Homo sapiens UBE2L6 – Ubiquitin/ISG15-conjugating enzyme E2 L6 (entries 1 to 285 of 570)

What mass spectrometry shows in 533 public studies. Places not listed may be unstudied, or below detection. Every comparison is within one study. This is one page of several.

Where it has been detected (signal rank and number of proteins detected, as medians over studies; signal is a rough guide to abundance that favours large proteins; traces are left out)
- NCI-H1650 cells	#240 of 3300 (1 study)
- LP-1 cells	#530 of 8100 (1 study)
- HEL cells	#570 of 5500 (1 study)
- mobilized peripheral blood CD34+ cells	#750 of 8300 (1 study)
- NB4 cells	#520 of 3800 (1 study)
- bronchoalveolar lavage fluid	#590 of 4600 (1 study)
- lymphoma cell lines	#910 of 9100 (1 study)
- H4 cells	#740 of 5100 (1 study)
- tumor interstitial fluid	#510 of 2200 (1 study)
- OPM-2 cells	#1000 of 8100 (1 study)
- MDA-MB-415 cells	#750 of 4000 (1 study)
- HCC1937 cells	#760 of 4100 (1 study)
- head and neck squamous cell carcinoma tumor	#1200 of 9200 (1 study)
- KG-1a cells	#950 of 6000 (1 study)
- OCI-Ly1 cells	#1100 of 7900 (1 study)
- SET-2 cells	#960 of 5900 (1 study)
- EBC-1 cells	#920 of 5000 (2 studies, 670 to 1200)
- breast tumor	#840 of 4100 (5 studies, 680 to 2500)
- THP-1 cells (Homo sapiens with Mycobacterium marinum)	#780 of 3100 (1 study)
- A2780 cells	#1100 of 6100 (4 studies, 630 to 3500)
- leukemic stem/progenitor cells	#1300 of 7800 (1 study)
- SEM cells	#1300 of 8100 (1 study)
- pancreatic cancer cell lines	#890 of 3500 (1 study)
- RPMI-8226 cells	#1100 of 4900 (3 studies, 710 to 1300)
- skin organoid epidermis	#1300 of 7100 (1 study)
- CD8+ CAR-T cells	#1300 of 6400 (1 study)
- H226 cells	#900 of 3100 (1 study)
- tonsil	#770 of 2200 (1 study)
- JeKo-1 cells	#1300 of 5500 (1 study)
- microglia	#1500 of 7200 (1 study)
- rectal cancer	#1200 of 4000 (1 study)
- A431 cells	#1500 of 6200 (4 studies, 1100 to 4700)
- pancreatic ductal adenocarcinoma cells	#710 of 1400 (1 study)
- cholangiocytes	#1600 of 7500 (1 study)
- induced regulatory T cells	#1100 of 3500 (1 study)
- HFF-1 cells (Homo sapiens with Human betaherpesvirus 5)	#1400 of 5100 (1 study)
- CD4+ CAR-T cells	#1400 of 5100 (1 study)
- THP-1 macrophages	#1400 of 4800 (3 studies, 930 to 2200)
- HCA2 fibroblasts	#870 of 2000 (1 study)
- MCF7-TR cells	#1100 of 3100 (1 study)
- OSU-CLL cells	#580 of 840 (1 study)
- cultured adipocytes	#1600 of 6000 (1 study)
- OKF6/TERT1 cells	#1300 of 4100 (1 study)
- ALL-SIL cells	#1200 of 3300 (1 study)
- JJN-3 cells	#1900 of 8400 (1 study)
- PEER cells	#1200 of 3400 (1 study)
- CD4+ T cells	#1800 of 7700 (3 studies, 750 to 3300)
- KG-1 cells	#1600 of 6000 (1 study)
- ocular surface	#840 of 1600 (1 study)
- MEG-01 cells	#1800 of 7300 (2 studies, 1600 to 2000)
- endometrium	#1300 of 4000 (1 study)
- PNT1A cells	#1600 of 5300 (1 study)
- pericytes (Homo sapiens with Human immunodeficiency virus 1 with Severe acute respiratory syndrome coronavirus 2)	#1700 of 6500 (1 study)
- upper respiratory tract swabs (Homo sapiens with Severe acute respiratory syndrome coronavirus 2)	#750 of 1200 (1 study)
- reticulocytes	#740 of 1200 (1 study)
- HFF-1 cells (Homo sapiens with Monkeypox virus)	#1200 of 3000 (1 study)
- pericytes (Homo sapiens with Severe acute respiratory syndrome coronavirus 2)	#1800 of 6500 (1 study)
- activated CD4+ T cells	#1300 of 3400 (1 study)
- T-ALL cells	#1900 of 7500 (1 study)
- P12-ICHIKAWA cells	#1300 of 3300 (1 study)
- lung endothelial cells	#2100 of 8500 (1 study)
- tear fluid	#1300 of 3100 (4 studies, 820 to 1500)
- lymphoblastoid cells	#1400 of 3600 (2 studies, 1200 to 1600)
- HFF-1 cells	#1800 of 6000 (2 studies, 1200 to 2400)
- macrophages	#1400 of 3900 (1 study)
- dental pulp stem cells	#1500 of 4400 (1 study)
- melanoma	#2000 of 7300 (3 studies, 1300 to 4200)
- kidney endothelial cells	#2200 of 8500 (1 study)
- RS4;11 cells	#1800 of 5800 (1 study)
- monocyte-derived macrophages	#1800 of 5700 (6 studies, 700 to 3300)
- MM.1S cells	#1900 of 5900 (7 studies, 1100 to 3100)
- stem cell-derived islets	#1700 of 4700 (1 study)
- ChiPS4 cells	#1500 of 3900 (1 study)
- CCRF-CEM cells	#1500 of 3600 (1 study)
- blood	#1400 of 3400 (1 study)
- MUTZ-3 cells	#1600 of 4200 (1 study)
- H441 cells	#2200 of 7600 (3 studies, 1800 to 2200)
- Panc 10.05 cells	#1800 of 5500 (1 study)
- HMC3 cells	#2300 of 8200 (1 study)
- pancreatic cancer cells	#2100 of 7000 (2 studies, 1500 to 2700)
- KGN cells	#1600 of 4100 (3 studies, 1600 to 2000)
- endothelial colony forming cells	#2300 of 8300 (1 study)
- SCaBER cells	#1800 of 5400 (1 study)
- umbilical vein endothelial cells	#2000 of 5900 (2 studies, 860 to 3000)
- colorectal tumor	#2100 of 6600 (2 studies, 1200 to 2900)
- organotypic epidermis	#2100 of 6700 (1 study)
- Ewing sarcoma cells	#2200 of 7300 (1 study)
- UT-7 cells	#2000 of 5900 (1 study)
- pancreas	#2100 of 6200 (1 study)
- glioblastoma cells	#2200 of 6800 (4 studies, 1700 to 2800)
- carotid artery	#1200 of 2200 (1 study)
- Ramos cells	#2200 of 6600 (3 studies, 670 to 2600)
- CD34+ bone marrow cells	#1700 of 4100 (1 study)
- HPAF-II cells	#1300 of 2300 (2 studies, 1000 to 1600)
- NCI-H1975 cells	#2400 of 7900 (1 study)
- T cells	#1600 of 3300 (4 studies, 1000 to 1900)
- synovial fibroblasts	#1800 of 4100 (2 studies, 1400 to 2100)
- ovarian tumor	#2400 of 7300 (3 studies, 1100 to 2800)
- BJ-5ta cells	#2200 of 6400 (1 study)
- HSB-2 cells	#1600 of 3300 (1 study)
- circulating osteoprogenitor cells	#1500 of 2900 (1 study)
- colon	#1900 of 4600 (4 studies, 1500 to 2700)
- aortic endothelial cells	#2600 of 8600 (1 study)
- liver endothelial cells	#2600 of 8400 (1 study)
- pericytes	#2300 of 6500 (1 study)
- interventricular septum	#2100 of 5400 (1 study)
- KMS-34 cells	#2000 of 4700 (1 study)
- SK-N-SH cells (Homo sapiens with Japanese encephalitis virus)	#1600 of 3200 (1 study)
- KARPAS-45 cells	#1700 of 3400 (1 study)
- iPSC-derived dopaminergic neurons	#2700 of 8800 (1 study)
- HEL92.1.7 cells	#2200 of 5800 (1 study)
- lentoid bodies	#2800 of 8700 (1 study)
- HGEK-16 gingival keratinocytes (Homo sapiens with Aggregatibacter aphrophilus with Aggregatibacter actinomycetemcomitans)	#1700 of 3300 (1 study)
- thymus	#1600 of 3100 (1 study)
- nasal epithelium ALI culture (Homo sapiens with Severe acute respiratory syndrome coronavirus 2)	#2000 of 4300 (1 study)
- DAOY cells	#2300 of 5900 (2 studies, 1700 to 2900)
- H1792 cells	#1600 of 2900 (1 study)
- MOLT-16 cells	#1800 of 3400 (1 study)
- lung tumor	#2000 of 4100 (4 studies, 1600 to 2300)
- A549 cells (Homo sapiens with Influenza B virus)	#2200 of 5300 (1 study)
- cardiac endothelial cells	#2800 of 8400 (1 study)
- NCI-H2030 cells	#2400 of 6500 (2 studies, 1900 to 3000)
- coronary artery smooth muscle cells	#1900 of 3800 (1 study)
- A375R cells	#2300 of 5600 (1 study)
- melanoma tumor	#1600 of 2700 (1 study)
- DU145 cells	#2400 of 6000 (1 study)
- conventional CD4+ T cells	#1700 of 3000 (1 study)
- prostate cancer organoids	#2600 of 7100 (1 study)
- LOUCY cells	#1900 of 3600 (1 study)
- HGEK-16 gingival keratinocytes (Homo sapiens with Aggregatibacter aphrophilus)	#1800 of 3300 (1 study)
- BJ fibroblasts	#1600 of 2500 (1 study)
- N/TERT keratinocytes	#2100 of 4700 (1 study)
- peripheral blood leukocytes	#2000 of 4100 (1 study)
- retinal pigment epithelium	#2600 of 7100 (1 study)
- A549 cells (Homo sapiens with Influenza A virus)	#2700 of 7100 (4 studies, 2100 to 5800)
- cancer-associated fibroblasts	#2600 of 6700 (2 studies, 1600 to 3600)
- cortical organoids	#2500 of 6100 (1 study)
- A375 cells	#2500 of 6100 (8 studies, middle half 2200 to 2900)
- MAST109 cells	#3000 of 8700 (1 study)
- hESC-derived organoids	#2700 of 7200 (1 study)
- CFPAC-1 cells	#1500 of 2300 (1 study)
- oral squamous cell carcinoma	#2200 of 4600 (1 study)
- SK-MEL-147 cells	#2900 of 8000 (1 study)
- skin-derived mast cells	#2100 of 4100 (1 study)
- MOLT-4 cells	#2400 of 5600 (2 studies, 1800 to 3100)
- HPB-ALL cells	#1900 of 3200 (1 study)
- QH cells	#1900 of 3500 (1 study)
- brain endothelial cells	#3000 of 8500 (1 study)
- HK-2 cells (Homo sapiens with Severe acute respiratory syndrome coronavirus 2)	#2200 of 4300 (1 study)
- HGEK-16 gingival keratinocytes	#1800 of 3100 (1 study)
- HGEK-16 gingival keratinocytes (Homo sapiens with Aggregatibacter actinomycetemcomitans)	#1900 of 3300 (1 study)
- skin fibroblasts	#2100 of 4100 (6 studies, 1400 to 3200)
- peripheral blood leukemia cells	#2500 of 5700 (2 studies, 2200 to 2800)
- SH-SY5Y cells	#2900 of 7500 (11 studies, middle half 2300 to 4200)
- A549-ACE2 cells (Homo sapiens with Severe acute respiratory syndrome coronavirus 2)	#2500 of 5700 (1 study)
- blood platelets	#2000 of 3700 (2 studies, 1900 to 2200)
- cytotrophoblast progenitor cells	#1800 of 2900 (1 study)
- SW1990 cells	#2800 of 7000 (1 study)
- tumor-associated macrophages	#2300 of 4700 (2 studies, 1200 to 3400)
- regulatory T cells	#1900 of 3100 (1 study)
- SD-1 cells	#2600 of 5700 (1 study)
- lung adenocarcinoma cells	#2900 of 7100 (2 studies, 2400 to 3400)
- pancreatic tumor	#3100 of 8200 (2 studies, 2900 to 3200)
- CD3+ T cells	#1900 of 3100 (1 study)
- CaOV3 cells	#2400 of 5000 (1 study)
- Jurkat cells	#2600 of 5600 (15 studies, middle half 1900 to 3300)
- EA.hy926 cells	#3100 of 7900 (2 studies, 1100 to 5000)
- lung	#2500 of 5300 (6 studies, 1300 to 3700)
- PL45 cells	#1700 of 2500 (1 study)
- SeAx cells	#2000 of 3500 (1 study)
- OE33 cells	#2100 of 3700 (1 study)
- lung microvascular endothelial cells	#2400 of 4600 (1 study)
- bone marrow mesenchymal stem cells	#1900 of 2900 (2 studies, 1100 to 2600)
- AML blasts	#2500 of 5000 (1 study)
- SK-MEL-2 cells	#3200 of 8000 (1 study)
- A431/CCKBR cells	#2100 of 3500 (1 study)
- pancreatic ductal adenocarcinoma xenograft (Homo sapiens with Mus musculus)	#1900 of 2800 (1 study)
- U-937 cells	#2700 of 5800 (5 studies, 1700 to 4000)
- BLM cells	#3200 of 7700 (1 study)
- breast	#3100 of 7300 (1 study)
- urinary bladder	#2400 of 4600 (1 study)
- HUVEC	#3100 of 7500 (4 studies, 2300 to 4300)
- iPSC-derived midbrain dopaminergic neurons	#3000 of 6800 (2 studies, 2000 to 4000)
- skeletal muscle myotubes	#2200 of 3600 (1 study)
- VL-17A cells	#2900 of 6100 (1 study)
- SK-N-SH cells (Homo sapiens with Severe acute respiratory syndrome coronavirus 2)	#2500 of 4600 (1 study)
- PC-3 cells	#3000 of 6900 (3 studies, 1500 to 3900)
- neural stem cells	#3400 of 8400 (2 studies, 3100 to 3600)
- OV81.2 cells	#3100 of 7200 (1 study)
- ME-1 cells	#2800 of 5800 (1 study)
- bone marrow plasma cells	#2900 of 5900 (1 study)
- DKFZ-BT40 cells	#2800 of 5600 (1 study)
- NCI-H929 cells	#3400 of 8500 (1 study)
- RPTEC/TERT1 cells	#2300 of 4000 (1 study)
- medulla oblongata	#2000 of 2900 (1 study)
- high-grade glioma	#2500 of 4600 (1 study)
- SK-N-SH cells (Homo sapiens with West Nile virus)	#2100 of 3200 (1 study)
- NIH:OVCAR-3 cells	#2600 of 4900 (1 study)
- CD4+CCR6+ T cells	#2600 of 5000 (1 study)
- iPSC-derived podocytes	#2200 of 3400 (1 study)
- U251 cells	#3100 of 6600 (2 studies, 3000 to 3100)
- iPSC-derived neurons	#3100 of 6900 (5 studies, 2200 to 4000)
- PL-21 cells	#2900 of 5700 (1 study)
- A-498 cells	#3300 of 7400 (1 study)
- peripheral blood mononuclear cells	#3000 of 6300 (3 studies, 1400 to 3600)
- MRC-5 cells	#2900 of 5900 (1 study)
- MDA-MB-468 cells	#2800 of 5400 (4 studies, 1600 to 4100)
- NCI-H660 cells	#3700 of 9500 (1 study)
- KCNR cells	#3600 of 8700 (1 study)
- mesenchymal stem cells	#3200 of 6900 (2 studies, 2000 to 4300)
- blood outgrowth endothelial cells	#3500 of 8300 (1 study)
- SUP-T1 cells	#2100 of 3100 (1 study)
- Mono-Mac-6 cells	#3000 of 6000 (1 study)
- U1 cells (Homo sapiens with Human immunodeficiency virus 1)	#3100 of 6400 (1 study)
- HMy2.C1R cells	#3400 of 7700 (1 study)
- DLD-1 cells	#3400 of 7800 (4 studies, 1700 to 6000)
- IMR-90 cells	#3300 of 7500 (1 study)
- HMEC-1 cells	#2200 of 3300 (1 study)
- U-87 MG cells	#3300 of 7400 (3 studies, 940 to 4200)
- SU.86.86 cells	#3500 of 7900 (1 study)
- T47D cells	#2700 of 4800 (4 studies, 1300 to 3800)
- KURAMOCHI cells	#2800 of 5100 (1 study)
- TT cells	#3500 of 8100 (1 study)
- liver metastasis	#3300 of 7000 (1 study)
- nasal epithelium ALI culture	#2600 of 4300 (1 study)
- pancreatic stellate cells	#2600 of 4200 (1 study)
- colon goblet cells	#3200 of 6800 (1 study)
- A549 cells (Homo sapiens with Severe acute respiratory syndrome coronavirus 2)	#3100 of 6000 (2 studies, 2300 to 3800)
- HT-29 cells	#3800 of 9100 (3 studies, 3500 to 5100)
- myotubes	#2700 of 4800 (1 study)
- K562 cells	#3400 of 7600 (6 studies, 2400 to 5600)
- AMO-1 cells	#2900 of 5300 (1 study)
- granulosa cells	#2700 of 4600 (3 studies, 2100 to 4000)
- jejunal enterocytes	#3100 of 6200 (1 study)
- A549 cells	#3300 of 6700 (12 studies, middle half 2000 to 4000)
- bone marrow mesenchymal stromal cells	#3100 of 5800 (1 study)
- A549-ACE2 cells (Homo sapiens with Severe acute respiratory syndrome-related coronavirus)	#3000 of 5700 (1 study)
- brain microvascular endothelial cells	#2900 of 5300 (3 studies, 2500 to 3400)
- primary hepatocytes	#3000 of 5400 (2 studies, 2900 to 3000)
- iPSC-derived astrocytes	#3300 of 6900 (3 studies, 1700 to 3700)
- Mast97 cells	#3800 of 8700 (1 study)
- MV4-11 cells	#3700 of 8400 (2 studies, 1500 to 5900)
- memory T cells	#3000 of 5500 (1 study)
- stem cell-derived cerebral organoids	#3000 of 5600 (1 study)
- medulloblastoma	#3600 of 7700 (2 studies, 2700 to 4400)
- pleura	#3000 of 5500 (1 study)
- liver	#2900 of 5000 (12 studies, middle half 2500 to 3000)
- MRC-5 cells (Homo sapiens with Simian adenovirus Y25 with Severe acute respiratory syndrome coronavirus 2)	#3100 of 5900 (1 study)
- naive T cells	#3000 of 5400 (1 study)
- MDA-MB-231 cells	#3100 of 5600 (14 studies, middle half 2200 to 4200)
- LPS141 cells	#3800 of 8200 (1 study)
- T24 cells	#3700 of 7700 (2 studies, 3400 to 3900)
- foreskin fibroblasts	#3200 of 5900 (2 studies, 1700 to 4700)
- mammary xenograft tumor (Homo sapiens with Mus musculus)	#3700 of 8100 (1 study)
- AML cells	#3100 of 5700 (2 studies)
- brain	#3000 of 5100 (2 studies, 2400 to 3500)
- THP-1 cells	#3300 of 6200 (6 studies, 1200 to 3600)
- dermal fibroblasts	#3000 of 5200 (4 studies, 1100 to 4700)
- SNU-423 cells	#3400 of 6600 (1 study)
- C-28/I2 cells	#2600 of 3800 (1 study)
- PSN1 cells	#4000 of 8900 (1 study)
- MM6 cells	#3200 of 5900 (1 study)
- Huh7 cells (Homo sapiens with MERS coronavirus)	#3500 of 6900 (1 study)
- glioma stem cells	#3900 of 8500 (2 studies, 3100 to 4700)
- kidney tubular epithelial cells	#4000 of 9200 (1 study)
- vertebra	#3200 of 5700 (1 study)
- GAMG cells	#3500 of 7000 (2 studies, 2400 to 4700)
- HaCaT cells	#3500 of 6800 (2 studies, 2400 to 4600)
- skin	#2700 of 4000 (2 studies, 1900 to 3500)
- AGS cells	#3100 of 5300 (3 studies, 2900 to 3600)
- MIA PaCa-2 cells	#3300 of 6100 (3 studies, 2900 to 4600)
- neutrophils	#3000 of 5000 (1 study)
- iPSC-derived microglia	#3000 of 4800 (4 studies, 1200 to 4800)
- H460 cells	#3500 of 6500 (1 study)
- BT-20 cells	#3300 of 6000 (2 studies, 1100 to 5600)
- HFFF-TERT fibroblasts (Homo sapiens with human cytomegalovirus)	#3300 of 5800 (1 study)
- EOL-1 cells	#3300 of 5900 (1 study)
- pancreatic neuroendocrine neoplasm	#3600 of 7000 (1 study)
- SIG-M5 cells	#3300 of 5800 (1 study)
- colon cancer cells	#3400 of 6100 (1 study)
- RKO cells	#3700 of 7300 (3 studies, 3600 to 4900)
- skin tumor	#3500 of 6500 (1 study)
- U2OS cells	#3200 of 5400 (7 studies, 2200 to 5200)
- Capan-2 cells	#3100 of 4900 (1 study)
- neural progenitor cells	#3800 of 7500 (2 studies)